Sus scrofa GDP-L-fucose synthase (GFUS) [A0A286ZUK6]

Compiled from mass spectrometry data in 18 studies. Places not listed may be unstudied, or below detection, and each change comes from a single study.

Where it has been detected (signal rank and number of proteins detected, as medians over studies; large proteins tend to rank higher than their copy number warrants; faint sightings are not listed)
- pancreas [no. 500 of 6500 (2 studies, 480 to 520)]
- liver [no. 700 of 5600 (1 study)]
- pituitary gland [no. 910 of 6400 (1 study)]
- pancreatic ductal organoids [no. 1200 of 8300 (1 study)]
- longissimus dorsi muscle [no. 1000 of 5100 (1 study)]
- lung [no. 1300 of 4600 (1 study)]
- oocytes [no. 800 of 1700 (1 study)]
- lung [no. 1500 of 4200 (2 studies, 1200 to 1800)]
- breast [no. 1100 of 2200 (1 study)]
- cerebral cortex [no. 1600 of 4600 (1 study)]
- caudate nucleus [no. 1800 of 5100 (1 study)]
- kidney [no. 1600 of 3300 (1 study)]
- lung upper lobe [no. 1500 of 2900 (1 study)]
- lung lower lobe [no. 1600 of 3200 (1 study)]
- IPEC-J2 cells (Sus scrofa with Salmonella enterica) [no. 1300 of 2100 (1 study)]
- endometrium [no. 2100 of 5100 (1 study)]
- airway leukocytes [no. 1500 of 2400 (1 study)]
- IPEC-J2 cells [no. 1400 of 2000 (1 study)]
- skeletal muscle [no. 2000 of 3000 (1 study)]
- heart left ventricle [no. 2400 of 3500 (1 study)]

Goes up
- skeletal muscle (tibialis cranialis) of 3.5-month-old pigs | Duchenne muscular dystrophy model (DMD exon 52 deletion) vs wild type | 1.9x (n=3)